== Saccharomyces cerevisiae Heat shock protein SSA3 (SSA3) ==

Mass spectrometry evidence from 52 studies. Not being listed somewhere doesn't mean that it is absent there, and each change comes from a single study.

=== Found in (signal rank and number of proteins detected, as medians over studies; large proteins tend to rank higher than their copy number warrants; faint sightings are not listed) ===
* meiotic cells [#200 of 2600 (1 study)]
* colonies [#350 of 2500 (1 study)]
* cultured cells [#790 of 3200 (39 studies, middle half 360 to 1500)]

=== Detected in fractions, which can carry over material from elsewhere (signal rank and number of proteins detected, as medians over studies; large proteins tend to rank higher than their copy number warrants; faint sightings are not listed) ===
* cultured cells, nucleus [#640 of 3400 (1 study)]

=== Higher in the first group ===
* stationary phase vs logarithmic phase, both in YPD medium, in Saccharomyces cerevisiae cells: 69-fold (n=2)
* 42 °C for 30 min vs 25 °C, in Saccharomyces cerevisiae cultures (total lysate): 34-fold (n=3)
* 37 °C for 30 min vs 25 °C, in soluble fraction of Saccharomyces cerevisiae cultures: 14-fold (n=6)
* 42 °C for 30 min vs 25 °C, in soluble fraction of Saccharomyces cerevisiae cultures: 22-fold (n=6)
* 37 °C for 30 min then recovery at 25 °C vs 25 °C, in soluble fraction of Saccharomyces cerevisiae cultures: 11-fold (n=3)
* 42 °C for 30 min then recovery at 25 °C vs 25 °C, in soluble fraction of Saccharomyces cerevisiae cultures: 29-fold (n=3)
* replicatively aged vs young cells, both under caloric restriction, in whole-cell extracts of Saccharomyces cerevisiae cells sorted by replicative age: 10-fold (n=3)
* 42 °C for 60 min vs 25 °C, wild type, in Saccharomyces cerevisiae cells: quantified only in WT pellet 42C (n=3)
* 42 °C for 30 min vs 25 °C, control strain, in Saccharomyces cerevisiae anchor-away strain cells: 2.8-fold (n=3)
* 4 h at 37 °C vs 25 °C, wild type, in BY4741 yeast cells grown in glycerol medium: quantified only in WT 37C (n=4)
* heat stress (39 C) vs unstressed, in formaldehyde cross-linked total lysate (low-speed clarified) of Saccharomyces cerevisiae cells expressing Myc-tagged Tpk3: quantified only in heat stress (n=3)
* 2 h glycerol at 37°C vs glucose, wild type, in Saccharomyces cerevisiae BY4741 cells: 3.1-fold (n=4)
* desiccated and rehydrated soluble fraction vs total lysate, in clarified lysate of Saccharomyces cerevisiae BY4742 cells from log-phase culture: 1.8-fold (n=3)
* prior heat shock vs no heat shock, 1 h glucose starvation, in haploid Saccharomyces cerevisiae cells grown in SCD medium: 4.4-fold (n=4)
* prior heat shock vs no heat shock, 20 h glucose starvation, in haploid Saccharomyces cerevisiae cells grown in SCD medium: 5.2-fold (n=4)
* prior heat shock vs no heat shock, 1 h glucose starvation with antimycin A, in haploid Saccharomyces cerevisiae cells grown in SCD medium: 4.3-fold (n=4)

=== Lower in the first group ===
* psr1 psr2 double deletion vs wild type, in Saccharomyces cerevisiae P1 strain colonies grown 4 days on GMA medium: 1.5-fold (n=3)
* nitrogen limitation (C/N 30) vs carbon limitation, in Saccharomyces cerevisiae chemostat cultures at dilution rate 0.2 per hour: 22-fold (n=2)
* nitrogen limitation (C/N 50) vs carbon limitation, in Saccharomyces cerevisiae chemostat cultures at dilution rate 0.2 per hour: 16-fold (n=2)
* nitrogen limitation (C/N 115) vs carbon limitation, in Saccharomyces cerevisiae chemostat cultures at dilution rate 0.2 per hour: 13-fold (n=2)
* two-compartment scale-down system with glucose gradients vs single well-mixed chemostat, in glucose-limited chemostat cultures of Saccharomyces cerevisiae CEN.PK113-7D: 4.6-fold (n=18)
* Hsf1 depletion with Msn2/Msn4 deletion vs wild type, at 42 °C for 60 min, in Saccharomyces cerevisiae cells: quantified only in WT pellet 42C (n=3)
* PAN3 deletion vs wild type, in Saccharomyces cerevisiae cells: 3.3-fold (n=4)
* PMR1 deletion vs wild type, in Saccharomyces cerevisiae cells grown on synthetic minimal glucose medium for 24 h: 1.5-fold (n=3)
* pho81 deletion vs wild type, both under phosphate starvation, in Saccharomyces cerevisiae W303-derived yeast cells: 2.4-fold (n=3)
* atg13 pho81 double deletion vs wild type, both under phosphate starvation, in Saccharomyces cerevisiae W303-derived yeast cells: 1.7-fold (n=3)
* atg13 deletion vs wild type, both under nitrogen starvation, in Saccharomyces cerevisiae W303-derived yeast cells: quantified only in WT N-starved (n=3)
* atg13 pho81 double deletion vs wild type, both under nitrogen starvation, in Saccharomyces cerevisiae W303-derived yeast cells: quantified only in WT N-starved (n=3)
* Su9 presequence-Mge1 vs native Mge1, both under PSD1 overexpression stress, in whole-cell lysates of W303 yeast expressing V5-Pdr3: 1.8-fold (n=3)
* oleate vs glucose as carbon source, in whole cells of Saccharomyces cerevisiae strain BY4741: 1.8-fold (n=4)

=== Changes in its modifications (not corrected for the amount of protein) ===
* S518 phosphorylation (P09435): 8 days of starvation vs exponential growth, both untreated, in Saccharomyces cerevisiae cells grown in SD medium: quantified only in day 8 untreated (n=3)
* S555 phosphorylation (P09435): 8 days of starvation vs exponential growth, both untreated, in Saccharomyces cerevisiae cells grown in SD medium: quantified only in day 8 untreated (n=3)